**Polar metabolites in human HCT-116 colorectal cancer cells at 0.1% versus 2% oxygen**

HCT-116 human colorectal carcinoma cells were kept for 48 hours in a hypoxia chamber at either 0.1% oxygen (termed anoxia) or 2% oxygen (hypoxia). The polar phase of a methanol extract was analysed by reversed-phase LC-MS in positive ion mode. Comparing the two low-oxygen levels shows what changes specifically as oxygen approaches zero.

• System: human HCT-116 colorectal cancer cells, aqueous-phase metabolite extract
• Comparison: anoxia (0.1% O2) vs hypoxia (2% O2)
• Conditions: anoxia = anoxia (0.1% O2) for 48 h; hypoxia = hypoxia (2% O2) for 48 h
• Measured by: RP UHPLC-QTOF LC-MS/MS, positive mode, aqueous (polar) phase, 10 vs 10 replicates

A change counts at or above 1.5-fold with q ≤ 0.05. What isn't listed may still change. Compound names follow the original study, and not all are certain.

Of 203 compounds compared, 16 were higher and 12 lower in “anoxia” than in “hypoxia”.

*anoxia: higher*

| Metabolite | Factor | Replicates agreeing | q |
| --- | --- | --- | --- |
| N-Acetylphenylalanine | 4.3-fold | 10/10 | 0.0004 |
| 5'-Methylthioadenosine | 3.9-fold | 10/10 | 0.01 |
| Trimethylamine | 2.9-fold | 10/10 | 0.0001 |
| GDP | 2.6-fold | 10/10 | 0.001 |
| Aspartylphenylalanine | 2.5-fold | 10/10 | 0.002 |
| 2-Aminooctanoic acid | 2.4-fold | 10/10 | 0.001 |
| Glycerophosphocholine | 2.4-fold | 10/10 | 0.0005 |
| Adenosine 3',5'-diphosphate | 2.3-fold | 10/10 | 0.004 |
| Carnitine | 2.3-fold | 10/10 | 0.004 |
| NADH | 2.3-fold | 9/9 | 0.03 |
| Acetylcarnitine | 2.2-fold | 10/10 | 0.0003 |
| 3-Hexenedioic acid | 2.1-fold | 10/10 | 0.001 |
| Betaine | 2-fold | 10/10 | 0.008 |
| Proline | 1.6-fold | 10/10 | 0.007 |
| AMP | 1.6-fold | 10/10 | 0.01 |
| Deoxycytidine | 1.5-fold | 10/10 | 0.03 |

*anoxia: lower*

| Metabolite | Factor | Replicates agreeing | q |
| --- | --- | --- | --- |
| Sphinganine | 11-fold | 8/8 | 1e-05 |
| 2,3-Diaminopropionic acid | 10-fold | 10/10 | 9e-14 |
| Phenylacetaldehyde | 4.9-fold | 7/7 | 3e-08 |
| Threonic acid | 2.3-fold | 10/10 | 0.002 |
| Pyridoxal | 2.1-fold | 9/9 | 0.0008 |
| 2,4-Diaminobutyric acid | 2-fold | 10/10 | 9e-06 |
| Guanosine | 2-fold | 10/10 | 0.006 |
| gamma-Glutamylcysteine | 1.9-fold | 10/10 | 0.03 |
| Guanidinosuccinic acid | 1.8-fold | 8/10 | 0.03 |
| Methylmalonic acid | 1.8-fold | 9/10 | 0.02 |
| Inosine | 1.8-fold | 6/6 | 0.03 |
| 2-Hydroxyadenine | 1.8-fold | 10/10 | 0.03 |

Sphinganine, a precursor in sphingolipid synthesis, was about elevenfold lower at 0.1% oxygen. Carnitine and acetylcarnitine, NADH, AMP and GDP were higher, along with 5'-methylthioadenosine and glycerophosphocholine. Identifications rest on spectral library matching, and some are tentative.